**SERPINA3, Uncharacterized protein, Bos taurus [G8JKW7]**

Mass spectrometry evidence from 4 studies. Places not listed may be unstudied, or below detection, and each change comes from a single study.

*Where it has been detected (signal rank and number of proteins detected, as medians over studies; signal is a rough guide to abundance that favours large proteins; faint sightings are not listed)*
- testis [no. 150 of 4400 (1 study)]
- vitreous humor [no. 110 of 1200 (1 study)]
- cumulus cells [no. 380 of 2100 (1 study)]
- anterior pituitary [no. 680 of 3800 (1 study)]